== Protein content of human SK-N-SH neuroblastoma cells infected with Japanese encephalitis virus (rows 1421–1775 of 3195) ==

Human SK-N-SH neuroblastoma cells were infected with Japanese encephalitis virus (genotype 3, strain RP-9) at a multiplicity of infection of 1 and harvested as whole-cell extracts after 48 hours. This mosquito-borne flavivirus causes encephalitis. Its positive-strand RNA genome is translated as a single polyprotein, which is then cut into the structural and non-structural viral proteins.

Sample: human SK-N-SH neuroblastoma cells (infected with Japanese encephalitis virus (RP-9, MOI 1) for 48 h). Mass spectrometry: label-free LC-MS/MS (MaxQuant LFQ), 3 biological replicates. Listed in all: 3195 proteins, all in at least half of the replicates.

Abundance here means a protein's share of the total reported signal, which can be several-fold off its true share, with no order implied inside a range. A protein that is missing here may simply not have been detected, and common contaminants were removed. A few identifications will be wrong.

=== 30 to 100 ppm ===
  ABCF2 – ATP-binding cassette sub-family F member 2
  ABHD11 – sn-1-specific diacylglycerol lipase ABHD11
  ACAA1 – 3-ketoacyl-CoA thiolase, peroxisomal
  ACAD9 – Complex I assembly factor ACAD9, mitochondrial
  ACADSB – Short/branched chain specific acyl-CoA dehydrogenase, mitochondrial
  ACSL3 – Fatty acid CoA ligase Acsl3
  AFG3L2 – Mitochondrial inner membrane m-AAA protease component AFG3L2
  AHCYL1/AHCYL2 – S-adenosylhomocysteine hydrolase-like protein 1
  AKR7A2 – Aflatoxin B1 aldehyde reductase member 2
  ALDH16A1 – Aldehyde dehydrogenase family 16 member A1
  ALDH4A1 – Delta-1-pyrroline-5-carboxylate dehydrogenase, mitochondrial
  ANGEL2 – Protein angel homolog 2
  AP1M1 – AP-1 complex subunit mu-1
  AP3D1 – AP-3 complex subunit delta-1
  AP3M1 – AP-3 complex subunit mu-1
  APPL2 – DCC-interacting protein 13-beta
  ARFGAP1 – ADP-ribosylation factor GTPase-activating protein 1
  ARGLU1 – Arginine and glutamate-rich protein 1
  ARHGAP18 – Rho GTPase-activating protein 18
  ARHGEF1 – Rho guanine nucleotide exchange factor 1
  ARHGEF2 – Rho guanine nucleotide exchange factor 2
  ARHGEF7 – Rho guanine nucleotide exchange factor 7
  ARID1A – AT-rich interactive domain-containing protein 1A
  ASAH1 – Acid ceramidase
  ASNS – Asparagine synthetase [glutamine-hydrolyzing]
  ASPSCR1 – Tether containing UBX domain for GLUT4
  ATAD1 – Outer mitochondrial transmembrane helix translocase
  ATOX1 – Copper transport protein ATOX1
  ATP5F1D – ATP synthase F(1) complex subunit delta, mitochondrial
  ATP6V0D1 – V-type proton ATPase subunit d 1
  ATXN10 – Ataxin-10
  BCCIP – BRCA2 and CDKN1A-interacting protein
  BCKDHA – 2-oxoisovalerate dehydrogenase subunit alpha, mitochondrial
  BLMH – Bleomycin hydrolase
  BUD31 – Protein BUD31 homolog
  CACNA2D1 – Voltage-dependent calcium channel subunit alpha-2/delta-1
  CARM1 – Histone-arginine methyltransferase CARM1
  CARS1 – Cysteine--tRNA ligase, cytoplasmic
  CCDC124 – Coiled-coil domain-containing protein 124
  CD151 – CD151 antigen
  CD81 – CD81 antigen
  CDK11B – Cyclin-dependent kinase 11B
  CEBPZ – CCAAT/enhancer-binding protein zeta
  CHMP4B – Charged multivesicular body protein 4b
  CHMP5 – Charged multivesicular body protein 5
  CIAPIN1 – Anamorsin
  CLPB – Mitochondrial disaggregase
  CLPP – ATP-dependent Clp protease proteolytic subunit, mitochondrial
  COL3A1 – Collagen alpha-1(III) chain
  COPS8 – COP9 signalosome complex subunit 8
  CPSF2 – Cleavage and polyadenylation specificity factor subunit 2
  CRK – Adapter molecule crk
  CTNNBL1 – Beta-catenin-like protein 1
  DCX – Neuronal migration protein doublecortin
  DCXR – L-xylulose reductase
  DDX50 – ATP-dependent RNA helicase DDX50
  DENR – Density-regulated protein
  DFFA – DNA fragmentation factor subunit alpha
  DHCR24 – Delta(24)-sterol reductase
  DHX30 – ATP-dependent RNA helicase DHX30
  DNAJB1 – DnaJ homolog subfamily B member 1
  DNAJC10 – DnaJ homolog subfamily C member 10
  DNAJC13 – DnaJ homolog subfamily C member 13
  DNAJC7 – DnaJ homolog subfamily C member 7
  DPP7 – Dipeptidyl peptidase 2
  DR1 – Protein Dr1
  DYNC1LI1 – Cytoplasmic dynein 1 light intermediate chain 1
  DYNC2H1 – Cytoplasmic dynein 2 heavy chain 1
  DYNLRB1/DYNLRB2 – Dynein light chain roadblock-type 1
  DYNLT1 – Dynein light chain Tctex-type 1
  EBNA1BP2 – Probable rRNA-processing protein EBP2
  ECI2 – Enoyl-CoA delta isomerase 2
  EDF1 – Endothelial differentiation-related factor 1
  EFHD2 – EF-hand domain-containing protein D2
  EHD4 – EH domain-containing protein 4
  EIF1AX/EIF1AY – Eukaryotic translation initiation factor 1A, X-chromosomal
  ELAC2 – Zinc phosphodiesterase ELAC protein 2
  EMG1 – Ribosomal RNA small subunit methyltransferase NEP1
  ENO3 – Beta-enolase
  ENY2 – Transcription and mRNA export factor ENY2
  EPHA2 – Ephrin type-A receptor 2
  EPHX1 – Epoxide hydrolase 1
  ERGIC1 – Endoplasmic reticulum-Golgi intermediate compartment protein 1
  ERLIN1 – Erlin-1
  EXOSC4 – Exosome complex component RRP41
  EXOSC6 – Exosome complex component MTR3
  EXOSC8 – Exosome complex component RRP43
  FAHD1 – Oxaloacetate tautomerase FAHD1, mitochondrial
  FAM120A – Constitutive coactivator of PPAR-gamma-like protein 1
  FAM98B – Protein FAM98B
  FBLL1 – RNA 2'-O-methyltransferase FBLL1
  FIP1L1 – Pre-mRNA 3'-end-processing factor FIP1
  FIS1 – Mitochondrial fission 1 protein
  FKBP7 – Peptidyl-prolyl cis-trans isomerase FKBP7
  FN1 – Fibronectin
  FXR2 – RNA-binding protein FXR2
  GALNT2 – Polypeptide N-acetylgalactosaminyltransferase 2
  GATAD2B – Transcriptional repressor p66-beta
  GBE1 – 1,4-alpha-glucan-branching enzyme
  GFPT1 – Glutamine--fructose-6-phosphate aminotransferase [isomerizing] 1
  GIT1 – ARF GTPase-activating protein GIT1
  GOLIM4 – Golgi integral membrane protein 4
  GORASP2 – Golgi reassembly-stacking protein 2
  GPX1 – Glutathione peroxidase 1
  GRB2 – Growth factor receptor-bound protein 2
  GRN – Progranulin
  GSDME – Gasdermin-E
  GSTM3 – Glutathione S-transferase Mu 3
  GTF2F1 – General transcription factor IIF subunit 1
  GTF2F2 – General transcription factor IIF subunit 2
  GTF3C4 – General transcription factor 3C polypeptide 4
  H3BN98 – 40S ribosomal protein S15a
  HACD3 – Very-long-chain (3R)-3-hydroxyacyl-CoA dehydratase 3
  HAT1 – Histone acetyltransferase type B catalytic subunit
  HDHD5 – Haloacid dehalogenase-like hydrolase domain-containing 5
  HK2 – Hexokinase-2
  HM13 – Signal peptide peptidase
  HMGA2 – High mobility group protein HMGI-C
  HMGCL – Hydroxymethylglutaryl-CoA lyase, mitochondrial
  HMGN1 – Non-histone chromosomal protein HMG-14
  HSPA2 – Heat shock-related 70 kDa protein 2
  HSPBP1 – Hsp70-binding protein 1
  IDE – Insulin-degrading enzyme
  IK – Protein Red
  ILK – Scaffold protein ILK
  ILVBL – 2-hydroxyacyl-CoA lyase 2
  IRF2BP2 – Interferon regulatory factor 2-binding protein 2
  ISOC2 – Isochorismatase domain-containing protein 2
  ITGA1 – Integrin alpha-1
  JPT2 – Jupiter microtubule associated homolog 2
  KDM1A – Lysine-specific histone demethylase 1A
  KPNA1 – Importin subunit alpha-5
  KPNA3 – Importin subunit alpha-4
  KYAT3 – Kynurenine--oxoglutarate transaminase 3
  LAMTOR5 – Ragulator complex protein LAMTOR5
  LANCL1 – Glutathione S-transferase LANCL1
  LBR – Delta(14)-sterol reductase LBR
  LRRFIP2 – Leucine-rich repeat flightless-interacting protein 2
  LSM3 – U6 snRNA-associated Sm-like protein LSm3
  LSM6 – U6 snRNA-associated Sm-like protein LSm6
  LSM7 – U6 snRNA-associated Sm-like protein LSm7
  LYPLA1 – Acyl-protein thioesterase 1
  MACROD1 – ADP-ribose glycohydrolase MACROD1
  MAK16 – Protein MAK16 homolog
  MAP1LC3B/MAP1LC3B2 – Microtubule-associated protein 1 light chain 3 beta
  MAPK1 – Mitogen-activated protein kinase 1
  MCRIP1 – Mapk-regulated corepressor-interacting protein 1
  MCTS1 – Malignant T-cell-amplified sequence 1
  MFAP1 – Microfibrillar-associated protein 1
  MRPL1 – Large ribosomal subunit protein uL1m
  MRPL11 – Large ribosomal subunit protein uL11m
  MRPL13 – Large ribosomal subunit protein uL13m
  MRPL18 – Large ribosomal subunit protein uL18m
  MRPL21 – Large ribosomal subunit protein bL21m
  MRPL24 – Large ribosomal subunit protein uL24m
  MRPL38 – Large ribosomal subunit protein mL38
  MRPL39 – Large ribosomal subunit protein mL39
  MRPL4 – Large ribosomal subunit protein uL4m
  MRPL41 – Large ribosomal subunit protein mL41
  MRPL44 – Large ribosomal subunit protein mL44
  MRPL49 – Large ribosomal subunit protein mL49
  MRPL53 – Large ribosomal subunit protein mL53
  MRPS23 – Small ribosomal subunit protein mS23
  MRPS25 – Small ribosomal subunit protein mS25
  MRPS27 – Small ribosomal subunit protein mS27
  MRPS31 – Small ribosomal subunit protein mS31
  MRPS34 – Small ribosomal subunit protein mS34
  MSI2 – RNA-binding protein Musashi homolog 2
  MTAP – S-methyl-5'-thioadenosine phosphorylase
  MTDH – Protein LYRIC
  MTREX – Exosome RNA helicase MTR4
  MTX1 – Metaxin-1
  MYCBP – c-Myc-binding protein
  MYO5A – Unconventional myosin-Va
  NAA50 – N-alpha-acetyltransferase 50
  NAE1 – NEDD8-activating enzyme E1 regulatory subunit
  NAGK – N-acetyl-D-glucosamine kinase
  NAT10 – RNA cytidine acetyltransferase
  NCAPH – Condensin complex subunit 2
  NCBP1 – Nuclear cap-binding protein subunit 1
  NCBP2 – Nuclear cap-binding protein subunit 2
  NCEH1 – Neutral cholesterol ester hydrolase 1
  NCKAP1 – Nck-associated protein 1
  NCLN – BOS complex subunit NCLN
  NDUFA10 – NADH dehydrogenase [ubiquinone] 1 alpha subcomplex subunit 10, mitochondrial
  NDUFA7 – NADH dehydrogenase [ubiquinone] 1 alpha subcomplex subunit 7
  NDUFA9 – NADH dehydrogenase [ubiquinone] 1 alpha subcomplex subunit 9, mitochondrial
  NDUFS6 – NADH dehydrogenase [ubiquinone] iron-sulfur protein 6, mitochondrial
  NEK7 – Serine/threonine-protein kinase Nek7
  NENF – Neudesin
  NHERF1 – Na(+)/H(+) exchange regulatory cofactor NHE-RF1
  NHP2 – H/ACA ribonucleoprotein complex subunit 2
  NIP7 – 60S ribosome subunit biogenesis protein NIP7 homolog
  NIT1 – Deaminated glutathione amidase
  NOL11 – Nucleolar protein 11
  NPC2 – NPC intracellular cholesterol transporter 2
  NPM3 – Nucleoplasmin-3
  NQO1 – NAD(P)H dehydrogenase [quinone] 1
  NRAS – GTPase NRas
  NRCAM – Neuronal cell adhesion molecule
  NUCB2 – Nucleobindin-2
  NUDCD1 – NudC domain-containing protein 1
  NUP153 – Nuclear pore complex protein Nup153
  NUP160 – Nuclear pore complex protein Nup160
  NUP205 – Nuclear pore complex protein Nup205
  NUP35 – Nucleoporin NUP35
  NUP37 – Nucleoporin Nup37
  NUP85 – Nuclear pore complex protein Nup85
  NXF1 – Nuclear RNA export factor 1
  NXT2 – NTF2-related export protein 2
  OAS3 – 2'-5'-oligoadenylate synthase 3
  OGFR – Opioid growth factor receptor
  OVCA2 – Esterase OVCA2
  OXSR1 – Serine/threonine-protein kinase OSR1
  PALM2AKAP2 – PALM2-AKAP2 fusion protein
  PARVA – Alpha-parvin
  PBXIP1 – Pre-B-cell leukemia transcription factor-interacting protein 1
  PCBD1 – Pterin-4-alpha-carbinolamine dehydratase
  PCOLCE – Procollagen C-endopeptidase enhancer 1
  PDCD11 – Protein RRP5 homolog
  PDE12 – 2',5'-phosphodiesterase 12
  PELP1 – Proline-, glutamic acid- and leucine-rich protein 1
  PFDN1 – Prefoldin subunit 1
  PFDN4 – Prefoldin subunit 4
  PGM2 – Phosphopentomutase
  PGRMC2 – Membrane-associated progesterone receptor component 2
  PHF6 – PHD finger protein 6
  PHPT1 – 14 kDa phosphohistidine phosphatase
  PHYHIPL – Phytanoyl-CoA hydroxylase-interacting protein-like
  PICALM – Phosphatidylinositol-binding clathrin assembly protein
  PLD3 – 5'-3' exonuclease PLD3
  PLXNB2 – Plexin-B2
  POLR2C – DNA-directed RNA polymerase II subunit RPB3
  POLR2H – DNA-directed RNA polymerases I, II, and III subunit RPABC3
  PON2 – Serum paraoxonase/arylesterase 2
  PPIE – Peptidyl-prolyl cis-trans isomerase E
  PPM1B – Protein phosphatase 1B
  PPP1R7 – Protein phosphatase 1 regulatory subunit 7
  PPP2R2A – Serine/threonine-protein phosphatase 2A 55 kDa regulatory subunit B alpha isoform
  PPT1 – Palmitoyl-protein thioesterase 1
  PQBP1 – Polyglutamine-binding protein 1
  PRKAR1A – cAMP-dependent protein kinase type I-alpha regulatory subunit
  PRKAR2B – cAMP-dependent protein kinase type II-beta regulatory subunit
  PRP4K – Serine/threonine-protein kinase PRP4 homolog
  PRPF3 – U4/U6 small nuclear ribonucleoprotein Prp3
  PRPF38A – Pre-mRNA-splicing factor 38A
  PSPH – Phosphoserine phosphatase
  PTPN1 – Tyrosine-protein phosphatase non-receptor type 1
  PTPN11 – Tyrosine-protein phosphatase non-receptor type 11
  PTRHD1 – Putative peptidyl-tRNA hydrolase PTRHD1
  PWP2 – Periodic tryptophan protein 2 homolog
  QDPR – Dihydropteridine reductase
  RAB18 – Ras-related protein Rab-18
  RAB21 – Ras-related protein Rab-21
  RAB3GAP1 – Rab3 GTPase-activating protein catalytic subunit
  RAB8A – Ras-related protein Rab-8A
  RAI14 – Ankycorbin
  RAP1GDS1 – Rap1 GTPase-GDP dissociation stimulator 1
  RBFOX2 – RNA binding protein fox-1 homolog 2
  RBM10 – RNA-binding protein 10
  RBM12 – RNA-binding protein 12
  RBM28 – RNA-binding protein 28
  RBMS1 – RNA-binding motif, single-stranded-interacting protein 1
  REEP5 – Receptor expression-enhancing protein 5
  RELA – Transcription factor p65
  RFC5 – Replication factor C subunit 5
  RHOG – Rho-related GTP-binding protein RhoG
  RMDN1 – Regulator of microtubule dynamics protein 1
  RNF213 – E3 ubiquitin-protein ligase RNF213
  RNMT – mRNA cap guanine-N(7) methyltransferase
  RPA3 – Replication protein A 14 kDa subunit
  RPL22L1 – Ribosomal protein eL22-like
  RRM1 – Ribonucleoside-diphosphate reductase large subunit
  RRP9 – U3 small nucleolar RNA-interacting protein 2
  RRS1 – Ribosome biogenesis regulatory protein homolog
  RSF1 – Remodeling and spacing factor 1
  RSU1 – Ras suppressor protein 1
  RTN3 – Reticulon-3
  RUFY1 – RUN and FYVE domain-containing protein 1
  SACM1L – Phosphatidylinositol-3-phosphatase SAC1
  SAMHD1 – Deoxynucleoside triphosphate triphosphohydrolase SAMHD1
  SCO1 – Protein SCO1 homolog, mitochondrial
  SDF4 – 45 kDa calcium-binding protein
  SEC24D – Protein transport protein Sec24D
  SEPHS1 – Selenide, water dikinase 1
  SEPTIN8 – Septin-8
  SH3GL1 – Endophilin-A2
  SLTM – SAFB-like transcription modulator
  SMC2 – Structural maintenance of chromosomes protein 2
  SNRPB2 – U2 small nuclear ribonucleoprotein B''
  SNRPE – Small nuclear ribonucleoprotein E
  SNW1 – SNW domain-containing protein 1
  SPAG9 – C-Jun-amino-terminal kinase-interacting protein 4
  SQSTM1 – Sequestosome-1
  SRC – Proto-oncogene tyrosine-protein kinase Src
  SSR1 – Translocon-associated protein subunit alpha
  SYAP1 – Synapse-associated protein 1
  SYNM – Synemin
  SYNPO – Synaptopodin
  TBCD – Tubulin-specific chaperone D
  TBL1XR1/TBL1X – F-box-like/WD repeat-containing protein TBL1XR1
  TBL2 – Transducin beta-like protein 2
  TBRG4 – FAST kinase domain-containing protein 4
  TCEA1 – Transcription elongation factor A protein 1
  TES – Testin
  THOC6 – THO complex subunit 6
  TIMM50 – Mitochondrial import inner membrane translocase subunit TIM50
  TIMM8A – Mitochondrial import inner membrane translocase subunit Tim8 A
  TIPRL – TIP41-like protein
  TJP2 – Tight junction protein 2
  TKFC – Triokinase/FMN cyclase
  TLN2 – Talin-2
  TM9SF2 – Transmembrane 9 superfamily member 2
  TMED9 – Transmembrane emp24 domain-containing protein 9
  TMEM109 – Voltage-gated monoatomic cation channel TMEM109
  TMEM214 – Transmembrane protein 214
  TMEM33 – Transmembrane protein 33
  TMSB15B/TMSB15A – Thymosin beta-15B
  TMX3 – Protein disulfide-isomerase TMX3
  TOMM20 – Mitochondrial import receptor subunit TOM20 homolog
  TOMM34 – Mitochondrial import receptor subunit TOM34
  TRIM25 – E3 ubiquitin/ISG15 ligase TRIM25
  TSNAX – Translin-associated protein X
  TTC1 – Tetratricopeptide repeat protein 1
  TTLL12 – Tubulin--tyrosine ligase-like protein 12
  TUBG1/TUBG2 – Tubulin gamma-1 chain
  TWF1 – Twinfilin-1
  TXLNA – Alpha-taxilin
  TXN2 – Thioredoxin, mitochondrial
  UBA3 – NEDD8-activating enzyme E1 catalytic subunit
  UBE2D3/UBE2D2 – Ubiquitin-conjugating enzyme E2 D3
  UBE2K – Ubiquitin-conjugating enzyme E2 K
  UBE2L6 – Ubiquitin/ISG15-conjugating enzyme E2 L6
  UBE2O – (E3-independent) E2 ubiquitin-conjugating enzyme
  UBE2V2 – Ubiquitin-conjugating enzyme E2 variant 2
  UBE2Z – Ubiquitin-conjugating enzyme E2 Z
  UBFD1 – Ubiquitin domain-containing protein UBFD1
  UBQLN2 – Ubiquilin-2
  UBR4 – E3 ubiquitin-protein ligase UBR4
  UBXN1 – UBX domain-containing protein 1
  UFC1 – Ubiquitin-fold modifier-conjugating enzyme 1
  UFL1 – E3 UFM1-protein ligase 1
  UFM1 – Ubiquitin-fold modifier 1
  UROD – Uroporphyrinogen decarboxylase
  USP10 – Ubiquitin carboxyl-terminal hydrolase 10
  VAC14 – Protein VAC14 homolog
  VPS26A – Vacuolar protein sorting-associated protein 26A
  VPS4B – Vacuolar protein sorting-associated protein 4B
  WBP11 – WW domain-binding protein 11
  WDR26 – WD repeat-containing protein 26
  YTHDF2 – YTH domain-containing family protein 2
  ZC3H14 – Zinc finger CCCH domain-containing protein 14
  ZC3H4 – Zinc finger CCCH domain-containing protein 4
  ZMPSTE24 – CAAX prenyl protease 1 homolog
  ZRANB2 – Zinc finger Ran-binding domain-containing protein 2